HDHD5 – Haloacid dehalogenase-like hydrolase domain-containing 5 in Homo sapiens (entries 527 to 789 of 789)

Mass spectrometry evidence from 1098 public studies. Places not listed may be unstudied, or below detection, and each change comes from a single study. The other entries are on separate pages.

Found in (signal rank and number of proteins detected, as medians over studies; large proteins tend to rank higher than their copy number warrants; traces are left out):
• cerebellum [no. 2100 of 3300 (1 study)]
• HPAF-II cells [no. 2600 of 4900 (1 study)]
• CaOV3 cells [no. 2600 of 5000 (1 study)]
• LOUCY cells [no. 2300 of 3600 (1 study)]
• SeAx cells [no. 2200 of 3500 (1 study)]
• foreskin fibroblasts [no. 2900 of 6000 (2 studies, 1400 to 4400)]
• internal thoracic artery endothelial cells [no. 2100 of 3000 (1 study)]
• thymus [no. 2100 of 3100 (1 study)]
• LPS141 cells [no. 3100 of 6600 (1 study)]
• HPNE cells [no. 2700 of 4900 (1 study)]
• Caki-2 cells [no. 2200 of 3300 (1 study)]
• activated CD4+ T cells [no. 2200 of 3400 (1 study)]
• induced regulatory T cells [no. 2200 of 3500 (1 study)]
• germinal vesicle oocytes [no. 3000 of 6000 (1 study)]
• EA.hy926 cells [no. 3400 of 7900 (2 studies, 2700 to 4100)]
• bone marrow mesenchymal stromal cells [no. 2700 of 4800 (2 studies, 2200 to 3100)]
• skeletal muscle myotubes [no. 2200 of 3300 (1 study)]
• hippocampal graft (Homo sapiens with Mus musculus) [no. 3400 of 7600 (1 study)]
• stem cell-derived cerebral organoids [no. 2900 of 5600 (1 study)]
• U937 cells [no. 2700 of 4900 (3 studies, 2300 to 2800)]
• perirhinal cortex [no. 2700 of 4900 (1 study)]
• tumor [no. 3100 of 6200 (1 study)]
• Hs 578T cells [no. 2900 of 5600 (2 studies, 2500 to 3400)]
• ARPE-19 cells [no. 3100 of 6600 (2 studies, 2600 to 3700)]
• white matter [no. 3300 of 6900 (1 study)]
• lung [no. 3000 of 5800 (5 studies, 1500 to 3300)]
• HMEC-1 cells [no. 2300 of 3300 (1 study)]
• ileum [no. 2300 of 3500 (1 study)]
• B cells [no. 2700 of 4900 (2 studies, 1500 to 4000)]
• mammary epithelial and breast cancer cell lines [no. 2600 of 4300 (1 study)]
• HBEC3-KT cells [no. 2700 of 4600 (1 study)]
• esophagus [no. 3100 of 5900 (2 studies, 3000 to 3100)]
• synovial fibroblasts [no. 3100 of 6000 (1 study)]
• pancreatic stroma [no. 2900 of 5300 (1 study)]
• kidney tubular epithelial cells [no. 3800 of 9200 (1 study)]
• NCI-H1568 cells [no. 3400 of 7200 (1 study)]
• placenta barrier model [no. 3400 of 7000 (1 study)]
• iPSC-derived midbrain progenitor cells [no. 3300 of 6700 (1 study)]
• pancreatic tumor [no. 3700 of 8200 (2 studies, 3600 to 3800)]
• H9 embryonic stem cells [no. 2700 of 4600 (1 study)]
• MDA-MB-231-LM2 cells [no. 3000 of 5600 (1 study)]
• monocyte-derived mature dendritic cells (Homo sapiens with Human alphaherpesvirus 2) [no. 2500 of 3900 (1 study)]
• pericytes [no. 3300 of 6500 (1 study)]
• imBMEP-A cells [no. 2400 of 3500 (1 study)]
• tonsil [no. 2900 of 5000 (1 study)]
• subcutaneous adipose tissue [no. 2800 of 4800 (2 studies, 2100 to 3600)]
• skin-derived mast cells [no. 2600 of 4100 (1 study)]
• iPSC-derived astrocytes (Homo sapiens with JC polyomavirus) [no. 3600 of 7600 (1 study)]
• MD55A3 cells [no. 3600 of 7700 (1 study)]
• midbrain organoids [no. 3300 of 6300 (1 study)]
• KBM-7 cells [no. 3600 of 7500 (1 study)]
• HCCLM3 cells [no. 3200 of 5800 (1 study)]
• embryoid bodies [no. 2900 of 4700 (1 study)]
• HFF-1 cells [no. 3100 of 5400 (3 studies, 2200 to 4300)]
• Capan-2 cells [no. 3000 of 4900 (1 study)]
• HK-2 cells (Homo sapiens with Severe acute respiratory syndrome coronavirus 2) [no. 2800 of 4300 (1 study)]
• skull bone marrow [no. 2800 of 4300 (1 study)]
• DKFZ-BT66 cells [no. 3200 of 5700 (1 study)]
• oral squamous cell carcinoma [no. 2900 of 4600 (1 study)]
• 1321N1 cells [no. 4400 of 11000 (1 study)]
• HaCaT cells (Homo sapiens with Human alphaherpesvirus 1) [no. 3500 of 6600 (1 study)]
• SK-N-SH cells (Homo sapiens with Severe acute respiratory syndrome coronavirus 2) [no. 2900 of 4600 (1 study)]
• blood neutrophils [no. 2900 of 4500 (3 studies, 2900 to 3000)]
• MCF7 and T47D cells [no. 3800 of 7400 (1 study)]
• RPMI-8226 cells [no. 3500 of 6200 (2 studies, 3100 to 3800)]
• RPE1 cells [no. 3200 of 5100 (2 studies, 2500 to 3800)]
• mammary xenograft tumor (Homo sapiens with Mus musculus) [no. 4000 of 8100 (1 study)]
• pelvis [no. 3300 of 5400 (1 study)]
• HFFF-TERT fibroblasts (Homo sapiens with human cytomegalovirus) [no. 3400 of 5800 (1 study)]
• A549 cells (Homo sapiens with Simian adenovirus Y25 with Severe acute respiratory syndrome coronavirus 2) [no. 3600 of 6400 (1 study)]
• thoracic aorta [no. 3700 of 6800 (1 study)]
• SK-MEL-2 cells [no. 3600 of 6600 (1 study)]
• cervical squamous cell carcinoma cells [no. 3600 of 6300 (1 study)]
• IMR-90 cells [no. 3900 of 7500 (1 study)]
• pericytes (Homo sapiens with Human immunodeficiency virus 1 with Severe acute respiratory syndrome coronavirus 2) [no. 3600 of 6500 (1 study)]
• nasal epithelium ALI culture (Homo sapiens with Severe acute respiratory syndrome coronavirus 2) [no. 3000 of 4300 (1 study)]
• cancer-associated fibroblasts [no. 3600 of 6400 (1 study)]
• HFF-1 cells (Homo sapiens with Human betaherpesvirus 5) [no. 3200 of 5100 (1 study)]
• pericytes (Homo sapiens with Severe acute respiratory syndrome coronavirus 2) [no. 3700 of 6500 (1 study)]
• renal proximal tubular epithelial cells (Homo sapiens with BK polyomavirus) [no. 4000 of 7500 (1 study)]
• gingival fibroblasts (Homo sapiens with Human alphaherpesvirus 1) [no. 3300 of 5200 (1 study)]
• nasal epithelium ALI culture [no. 3000 of 4300 (1 study)]
• renal proximal tubular epithelial cells [no. 4000 of 7500 (1 study)]
• skull [no. 3300 of 5100 (1 study)]
• A-498 cells [no. 4000 of 7400 (1 study)]
• U1 cells (Homo sapiens with Human immunodeficiency virus 1) [no. 3800 of 6400 (1 study)]
• iPSC-derived retinal pigment epithelium [no. 4100 of 7600 (1 study)]
• mesenchymal stem cells [no. 3800 of 6300 (3 studies, 660 to 4200)]
• HFFF-TERT fibroblasts [no. 4000 of 6900 (2 studies, 3100 to 4800)]
• HFFF-TERT fibroblasts (Homo sapiens with Vaccinia virus) [no. 4000 of 6900 (2 studies, 3300 to 4700)]
• MRC-5 cells [no. 3700 of 5900 (1 study)]
• fibroblasts (Homo sapiens with Murine respirovirus) [no. 4200 of 7300 (1 study)]
• low-grade serous ovarian carcinoma cell lines [no. 3600 of 5500 (1 study)]
• synovial membrane [no. 4200 of 7000 (1 study)]
• MRC-5 cells (Homo sapiens with Simian adenovirus Y25 with Severe acute respiratory syndrome coronavirus 2) [no. 3800 of 5900 (1 study)]
• prefrontal cortex [no. 4700 of 8500 (1 study)]
• hTERT RPE-1 cells [no. 4500 of 7800 (2 studies, 4400 to 4700)]
• dermal fibroblasts [no. 4100 of 6400 (3 studies, 2600 to 4300)]
• fibroblasts (Homo sapiens with human cytomegalovirus) [no. 4300 of 6600 (1 study)]
• K029A cells [no. 4300 of 6600 (1 study)]
• skin fibroblasts [no. 4600 of 7300 (2 studies, 3300 to 5800)]
• Ishikawa cells [no. 4500 of 6800 (1 study)]
• mesangial cells [no. 4600 of 6800 (1 study)]
• 1BR3-hTERT cells [no. 4900 of 7400 (1 study)]
• metastatic pancreatic ductal adenocarcinoma tumor [no. 4800 of 7000 (1 study)]
• cholangiocytes [no. 5000 of 7500 (1 study)]
• articular chondrocytes [no. 5000 of 7200 (1 study)]

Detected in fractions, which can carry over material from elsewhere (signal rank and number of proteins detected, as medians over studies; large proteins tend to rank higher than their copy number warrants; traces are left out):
• HEK293T cells, mitochondria [no. 260 of 2800 (3 studies, 150 to 280)]
• SH-SY5Y cells, mitochondria [no. 270 of 3000 (1 study)]
• HD-MB03 cells, nucleus [no. 240 of 2200 (1 study)]
• HCT116 cells, mitochondria [no. 170 of 1000 (1 study)]
• HEK293 cells, mitochondria [no. 320 of 3100 (6 studies, 48 to 610)]
• MIA PaCa-2 cells, soluble fraction [no. 260 of 2000 (1 study)]
• K562 cells, mitochondria [no. 360 of 3100 (1 study)]
• skeletal muscle, mitochondria-enriched fraction [no. 300 of 1100 (1 study)]
• PC-3 cells, membranes [no. 650 of 4600 (1 study)]
• MOLM-13 cells, mitochondria [no. 460 of 2100 (1 study)]
• induced pluripotent stem cells, mitochondria-enriched membranes [no. 590 of 3300 (1 study)]
• HAP1 cells, mitochondria [no. 580 of 2700 (1 study)]
• AMO-1 cells, cell surface [no. 660 of 3300 (2 studies, 590 to 730)]
• LAPC-4 cells, extracellular vesicles [no. 870 of 5600 (1 study)]
• HEK293F cells, microsomes [no. 730 of 3500 (1 study)]
• SHEP21N cells, membranes [no. 720 of 3200 (1 study)]
• U2OS cells, mitochondria-enriched membranes [no. 790 of 3900 (1 study)]
• HEK293 cells, nucleoplasm [no. 800 of 3700 (2 studies, 720 to 880)]
• HCT116 cells, nucleus [no. 860 of 4100 (2 studies, 800 to 920)]
• iPSC-derived cortical neurons, insoluble fraction [no. 770 of 3200 (1 study)]
• U2OS cells, mitochondrial membranes [no. 820 of 3600 (1 study)]
• MDA-MB-231 cells, membranes [no. 920 of 4300 (1 study)]
• HCT116 cells, cytoplasm [no. 780 of 3000 (2 studies, 650 to 910)]
• HEK293 cells, soluble fraction [no. 1100 of 4200 (1 study)]
• liver, low-speed pellet [no. 1000 of 3600 (1 study)]
• glioblastoma cells, mitochondria-associated membranes [no. 1500 of 7500 (1 study)]

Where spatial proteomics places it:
• mitochondrion [U2OS cells, NCI-H1975 cells, NCI-H2009 cells, Flp-In 293 cells, MRC-5 cells, fibroblasts, liver, HEK293 cells, SGBS adipocytes, THP-1 cells, iNeurons, A549 cells]

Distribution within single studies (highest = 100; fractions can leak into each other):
• LCC2 cells 100, HCC1569 cells 73, HCC70 cells 59, MCF7 cells 58, down to HCC1187 cells 46
• HCC2157 cells 100, MDA-MB-453 cells 81, HCC1599 cells 77, HCC1937 cells 54, down to MDA-MB-231 cells 45
• hepatocytes 100, Kupffer cells 52, liver sinusoidal endothelial cells 14, hepatic stellate cells 13
• RS4;11 cells cell surface 100, BV-173 cells cell surface 100, BEL-1 cells cell surface 90, REH cells cell surface 52, down to KOPN-8 cells cell surface 27
• HL-60 cells 100, OCI-AML2 cells 61, MOLM-13 cells 57, PL-21 cells 55, down to UT-7 cells 1
• SH-4 cells 100, SK-MEL-3 cells 76, G-361 cells 66, A375 cells 55, down to RPMI-7951 cells 41
• MN-60 cells 100, ALL-PO cells 84, BE-13 cells 78, TMD5 cells 77, down to DND-41 cells 23
• KYSE-270 cells 100, COR-L24 cells 72, TT cells 34, SU.86.86 cells 31
• HEK293T cells 100, HCT116 cells 83, U2OS cells 39, RPE1 cells 35
• HuH-6 cells 100, HuH-1 cells 92, Huh7 cells 90, PLC/PRF/5 cells 81, down to SNU-387 cells 40
• NCI-H2030 cells 100, Jurkat cells 95, A431 cells 89, MCF7 cells 69, down to SK-MEL-2 cells 32
• MIA PaCa-2 cells 100, HPAC cells 87, Panc 10.05 cells 65, PANC-1 cells 55, down to SW1990 cells 40
• LNCaP cells 100, Jurkat cells 74, MCF7 cells 36, HEK293 cells 35, down to HepG2 cells 4
• Huh-6 cells 100, HuH-1 cells 92, Huh7 cells 91, PLC/PRF/5 cells 81, down to SNU-387 cells 39
• A2780 cells 100, CaOV3 cells 85, IGROV1 cells 82, ES-2 cells 43, down to OVSAHO cells 25
• fractions of neural stem cells: cytosol 100, whole 89, nucleus 25
• NOMO-1 cells 100, K562 cells 35, MOLM-16 cells 21
• MCF10A cells 100, BT-549 cells 33, MDA-MB-231 cells 22
• fractions of HEK293T cells: whole 100, microsomes 24, REEP5-positive ER membrane vesicles 8
• fractions of HEK293T cells: whole 100, SEC61b-positive ER membrane vesicles 59, microsomes 51
• fractions of MDA-MB-231 cells: motile vesicles 100, blebbisomes 46, small extracellular vesicles 12, large extracellular vesicles 11

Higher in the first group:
• 22Rv1 prostate cancer cells vs benign RWPE-1 cells, both in MEM — human 22Rv1 prostate cancer cells vs human RWPE-1 benign prostate epithelial cells — 2.6x (n=3)
• rosiglitazone vs solvent control — adipocytes differentiated in culture from stromal vascular fraction cells of human subcutaneous adipose tissue — 3.7x (n=7)
• miR-497-5p mimic vs negative control mimic — human HCT116 colorectal cancer cells — 1.5x (n=3)
• hypoxia (1% O2, 1 week) vs normoxia (21% O2) — human HEK293 wild-type cells — 1.9x (n=3)
• HCMV infection (72 h) vs mock, in wild-type cells — human HFF-1 foreskin fibroblasts — 1.6x (n=4)
• narciclasine (24 h) vs DMSO — human HMC3 microglial cells — 1.8x (n=3)
• Torin2 (24 h) vs DMSO — human HMC3 microglial cells — 1.8x (n=3)
• day 14 of neuronal induction vs undifferentiated iPSCs — human iPSC-derived cells carrying doxycycline-inducible NGN2, cultured feeder-free — 1.7x (n=3)
• iPSC 201B7 vs parental dermal fibroblasts — human induced pluripotent stem cells 201B7 vs human dermal fibroblasts HDF1388 in culture — 1.8x (n=3)
• day 60 vs day 5 of maturation, wild type — human iPSC-derived cardiomyocytes — 4x (n=3)
• day 5 vs day 0 of doxycycline-induced NGN3 differentiation — human NGN3-inducible iPSC-derived neurons (NGN3m line) differentiated in culture — 1.6x (n=3)
• day 5 vs day 3 of doxycycline-induced NGN3 differentiation — human NGN3-inducible iPSC-derived neurons (NGN3m line) differentiated in culture — 2x (n=3)
• MYLIP knockdown vs non-targeting control — lysosomes isolated by Lyso-IP from human K562 CRISPRi cells (total lysosomal extract) — 1.4x (n=3)
• differentiation day 1 (24 h) vs proliferating myoblasts (day -1) — immortalized human KM155C25 skeletal muscle satellite cells — 1.4x (n=3)
• differentiation day 2 (48 h) vs proliferating myoblasts (day -1) — immortalized human KM155C25 skeletal muscle satellite cells — 1.5x (n=3)
• differentiation day 3 (72 h) vs proliferating myoblasts (day -1) — immortalized human KM155C25 skeletal muscle satellite cells — 1.6x (n=3)
• differentiation day 4 (96 h) vs proliferating myoblasts (day -1) — immortalized human KM155C25 skeletal muscle satellite cells — 1.7x (n=3)
• HFrEF without right ventricular dysfunction vs non-failing donor hearts — left ventricular myocardium of human hearts — 1.8x (n=10)
• HFrEF with right ventricular dysfunction vs non-failing donor hearts — left ventricular myocardium of human hearts — 1.8x (n=10)
• LNCaP prostate cancer cells vs benign RWPE-1 cells, both in MEM — human LNCaP prostate cancer cells vs human RWPE-1 benign prostate epithelial cells — 3.9x (n=3)
• hypoxia (1% O2) vs normoxia — mitochondria isolated from human MCF-7 cells — 2.1x
• day 10 vs day 1 of differentiation, without IGF1 — primary human myotubes differentiated in culture from skeletal muscle myoblasts in serum-free medium — 1.7x (n=4)
• day 10 vs day 1 of differentiation, with IGF1 — primary human myotubes differentiated in culture from skeletal muscle myoblasts in serum-free medium — 1.6x (n=4)
• cisplatin-induced drug-resistant cells vs parental — single human PC3 prostate cancer cells — 1.8x (n=72)
• long-term endurance training vs untrained, in women — vastus lateralis skeletal muscle of adult women — 1.3x (n=8)
• 8 weeks of endurance training (resting biopsy) vs baseline resting — vastus lateralis muscle biopsies of sedentary adults with overweight or obesity — 2.3x (n=25)
• SW620 vs SW480 cells — human SW620 colorectal adenocarcinoma cells vs human SW480 colorectal adenocarcinoma cells — 1.3x (n=3)
• MVA infection (12 h) vs mock-infected (12 h) — PMA-differentiated human THP-1 macrophages — 1.4x (n=2)
• MVA infection with cytosine arabinoside (12 h) vs mock-infected (12 h) — PMA-differentiated human THP-1 macrophages — 1.4x (n=2)
• TBXT-inhibiting DARPin D4 vs control DARPin E3_5, both with IGFBP3 knockout — human UM-Chor1 chordoma cells expressing Cas9 — 1.5x (n=3)
• miR-141 overexpression vs scrambled control — human WPMY-1 prostate stromal cells — quantified only in miR-141 overexpression (n=3)

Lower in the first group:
• PeS-9 (4 µM, 48 h) vs DMSO vehicle — human 22Rv1 prostate cancer cells — 1.6x (n=3)
• dBET6-resistant vs parental — human A1847 ovarian cancer cells — 3.7x (n=4)
• osteogenic induction for 14 days vs growth medium (day 0), mock control cells — human ASC/TERT1 adipose-derived mesenchymal stem cells carrying an empty vector — 1.5x (n=3)
• BT-549 triple-negative breast cancer cells vs non-tumorigenic MCF-10A cells — human BT-549 breast cancer cells vs human MCF-10A breast epithelial cells — 2.8x (n=9)
• hESC-macrophage engraftment vs no macrophages, day 3 — engineered cardiac microtissues from human embryonic stem cell-derived cardiomyocytes and fibroblasts — 1.5x (n=7)
• day 70 vs day 0 of differentiation — human cerebral organoids derived from stem cells — 1.4x (n=4)
• day 120 vs day 0 of differentiation — human cerebral organoids derived from stem cells — 1.5x (n=4)
• GC7 vs untreated — human DU145 prostate cancer cells — 1.7x (n=3)
• E326K GCase overexpression vs empty vector — human Flp-In T-REx HEK293 cells inducibly expressing V5-FLAG-tagged GCase or empty vector — 1.8x (n=2)
• L444P GCase overexpression vs empty vector — human Flp-In T-REx HEK293 cells inducibly expressing V5-FLAG-tagged GCase or empty vector — 1.7x (n=2)
• COX6B1 knockout vs wild type — human HEK293 cells — 2x (n=3)
• ATP5F1B knockout vs wild type — human HEK293 cells — 2.6x (n=3)
• chronic heat stress 39 °C for 4 days vs 37 °C, Hsp90α knockout — human HEK293T cells — 1.7x (n=3)
• chronic heat stress 39 °C for 4 days vs 37 °C, Hsp90β knockout — human HEK293T cells — 1.5x (n=3)
• HNF4A DNA-binding domain deletion vs wild type, at day 16 — immature hepatocytes (day 16 of differentiation) derived from human embryonic stem cells — 1.7x (n=4)
• elesclomol with CuCl2 vs vehicle (DMSO) — human HT-1080 fibrosarcoma cells — 1.6x (n=3)
• hydrogen peroxide (2 h, lysed 24 h later) vs untreated — proliferative early-passage human IMR90 lung fibroblasts — 2.1x (n=3)
• day 40 neurons vs undifferentiated iPSCs — human iPSC-derived NGN2-induced glial-free excitatory neurons (igNeurons) differentiated from iPSCs — 1.9x (n=3)
• Crohn's disease vs healthy control — intestinal biopsies (ileum or colon) from newly diagnosed, treatment-naive patients and healthy controls — 2.1x (n=67)
• iPSC-derived endothelial cells (day 21) vs undifferentiated iPSCs — human iPSC-derived endothelial cells vs human induced pluripotent stem cells — 2.2x (n=3)
• day 9 of differentiation vs day 0 iPSCs — human Ff-I01 iPSCs differentiated into hepatocyte-like cells in 2D culture — 1.4x (n=3)
• day 11 of differentiation vs day 0 iPSCs — human Ff-I01 iPSCs differentiated into hepatocyte-like cells in 2D culture — 1.5x (n=3)
• day 13 of differentiation vs day 0 iPSCs — human Ff-I01 iPSCs differentiated into hepatocyte-like cells in 2D culture — 1.4x (n=3)
• day 21 of differentiation vs day 0 iPSCs — human Ff-I01 iPSCs differentiated into hepatocyte-like cells in 2D culture — 1.8x (n=3)
• chronic BRAF-inhibitor resistant vs parental, both DMSO-treated — human K029A melanoma cells — 1.8x (n=3)
• lymphocyte-rich hepatocellular carcinoma vs adjacent normal tissue — formalin-fixed paraffin-embedded liver tissue from patients with hepatocellular carcinoma — 1.7x (n=13)
• day 15 of differentiation vs day 0, wild type — human LUHMES cells differentiated towards neurons in culture — 1.6x (n=3)
• CL1-5 cell line vs CL1-0 cell line — membrane proteins from human lung adenocarcinoma cell lines — 8.4x (n=3)
• M1 macrophages vs monocytes — monocyte-derived myeloid cells from healthy human blood donors vs monocytes from healthy human blood donors — 7x (n=3)
• M2 macrophages vs monocytes — monocyte-derived myeloid cells from healthy human blood donors vs monocytes from healthy human blood donors — 3.7x (n=3)
• TGF-β1 (10 days) vs untreated — human MCF10A cells — 1.8x (n=2)
• TR-57 (150 nM, 48 h) vs DMSO vehicle — human MDA-MB-231 triple-negative breast cancer cells — 1.6x (n=11)
• MDA-MB-231 triple-negative breast cancer cells vs non-tumorigenic MCF-10A cells — human MDA-MB-231 breast cancer cells vs human MCF-10A breast epithelial cells — 4.4x (n=9)
• formalin-fixed paraffin-embedded vs fresh frozen preservation — WHO grade I meningioma tumour tissue from patients — 2.1x (n=8)
• wild-type COX4I1 cDNA vs empty vector — mitochondria isolated from COX4I1-knockout human MOLM-13 leukemia cells — 1.3x (n=3)
• CAF-induced MDSC vs immature dendritic cells — monocyte-derived myeloid cells from healthy human blood donors — 1.9x (n=3)
• IGF1 supplementation vs none, day 3 of differentiation — primary human myotubes differentiated in culture from skeletal muscle myoblasts in serum-free medium — 1.6x (n=4)
• JWJ-01-306 (5 days) vs DMSO — human pancreatic ductal adenocarcinoma cells — 1.5x (n=3)
• compound T (48 h) vs DMSO — human PC3 cells — 1.8x (n=3)
• palbociclib alone (enlarged) vs palbociclib plus Torin1 for 6 days — human RPE1 cells arrested in G1 with palbociclib — 1.5x (n=3)
• 10 µM TBBPA vs DMSO (8 days) — in vitro differentiated human SGBS adipocytes — 1.9x (n=4)
• 2% DMSO vs N2B27 medium without DMSO — human naive pluripotent stem cells differentiated in 2D culture toward trophectoderm — 1.6x
• CPSF6 knockdown vs non-silencing control, both at 32 °C — human U-2 OS osteosarcoma cells — 1.6x (n=4)
• olaparib vs DMSO, both ARH3 knockout with 90 min H2O2 — chromatin fraction of human U2OS ARH3 knockout cells — 2.1x (n=4)

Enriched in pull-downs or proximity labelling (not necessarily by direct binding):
• FLAG-SPSB1 pull-down vs empty vector pull-down — anti-FLAG pull-downs from human 293FT cells — quantified only in SPSB1 bait (n=4)
• biotin vs no biotin in MyrPalm-BirA* cells — streptavidin pull-downs from sucrose-gradient fractions of human cells expressing MyrPalm-BirA* — quantified only in MyrPalm plus biotin (n=3)
• MyrPalm-BirA* with biotin vs non-targeted BirA* — streptavidin pull-downs from sucrose-gradient fractions of human cells expressing MyrPalm-BirA* vs streptavidin pull-downs from sucrose-gradient fractions of human cells expressing BirA* — quantified only in MyrPalm plus biotin (n=2)
• HA lysosome IP vs FLAG control IP, both DMSO-treated — lysosome immunoprecipitates (LysoIP, HA-tagged) from patient-derived glioblastoma stem-like cells vs FLAG-tag control immunoprecipitates from patient-derived glioblastoma stem-like cells — 2x (n=4)
• MTS-APEX2 labelling pull-down vs negative control — streptavidin pull-downs of biotin-labelled proteins from human HEK293 cells expressing mitochondrial matrix-targeted APEX2 — 14x (n=3)
• GlcNAz labeling vs no GlcNAz — GlcNAz click-chemistry pull-downs from human HEK293T cells — 5x (n=3)
• anti-SSBP1 antibody vs control IgG — antibody-guided proximity-labeling pull-downs from human HEK293T cells — 11x (n=3)
• anti-TOMM20 antibody vs control IgG — antibody-guided proximity-labeling pull-downs from human HEK293T cells — 7x (n=3)
• anti-FLAG pull-down of 3xFLAG-RIPK2 vs IgG control pull-down — immunoprecipitates from RIPK2-knockout human HEK293T cells transfected with RIPK2 constructs — 3.2x (n=4)
• anti-FLAG pull-down of cytoplasmic (NES) 3xFLAG-RIPK2 vs IgG control pull-down — immunoprecipitates from RIPK2-knockout human HEK293T cells transfected with RIPK2 constructs — 4.2x (n=4)
• AIFM1-HA pull-down vs mock — anti-HA pull-downs from human HEK293T AIFM1 knockout cells — 4.4x (n=4)
• SunTag-tagged PFN1 C71G vs untagged PFN1 C71G — streptavidin pull-downs from methanol-fixed human HEK293T cells expressing profilin 1 variants, labelled in trans with antibody-APEX2 — 3x (n=3)
• SunTag-tagged PFN1 M114T vs untagged PFN1 M114T — streptavidin pull-downs from methanol-fixed human HEK293T cells expressing profilin 1 variants, labelled in trans with antibody-APEX2 — 3.7x (n=3)
• HSP27 pull-down vs non-bait control — pull-downs from mitochondria of human PLB-985 cells — 2.1x (n=6)

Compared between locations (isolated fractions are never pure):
• membrane/organelle fraction vs cytosol, resting cells — Homo sapiens CD4+ T cells — 4.9x higher (n=3)
• embryonic stem cells vs foreskin fibroblasts — Homo sapiens — 3x higher (n=3)
• foreskin fibroblasts vs H9 embryonic stem cells — Homo sapiens — 1.4x lower (n=3)
• foreskin fibroblasts vs HS980 embryonic stem cells — Homo sapiens — 1.4x lower (n=3)
• microsomes vs cell lysate — human HEK293T cells expressing cleavable epitope-tagged REEP5 — 4.3x lower (n=3)
• microsomes vs cell lysate — human HEK293T cells expressing cleavable epitope-tagged SEC61b — 1.8x lower (n=3)
• hepatic stellate cells vs hepatocytes — Homo sapiens — 6.1x lower (n=3)
• HUVECs vs iPSCs — Homo sapiens — 2.6x lower (n=3)
• hiPS cells vs HEK293 cells, both carrying inducible KRAB-dCas9 — Homo sapiens — 2.3x higher (n=3)
• 100,000 g pellet vs 10,000 g pellet — extracellular vesicles from conditioned medium of human Jurkat cells — 4.8x lower (n=3)
• KURAMOCHI vs CAOV3 cells — Homo sapiens — 2.1x lower (n=6)
• liver sinusoidal endothelial cells vs hepatocytes — Homo sapiens — 6.6x lower (n=3)
• MoVes vs small EVs — extracellular vesicles from human MDA-MB-231 breast cancer cells — 8.4x higher (n=3)
• monocytes vs CD8+ T cells — Homo sapiens — 1.9x higher (n=4)
• nucleus vs whole cell input — human neural stem cells — 3.5x lower (n=4)
• nucleus vs cytosol — human neural stem cells — 3.9x lower (n=4)
• PC3 vs 22RV1 cells, both vehicle controls in full medium — Homo sapiens — 2x lower (n=2)
• RKO cells vs iPSCs — Homo sapiens — 1.5x higher (n=3)
• skull vs vertebra — Homo sapiens — 1.5x higher (n=15)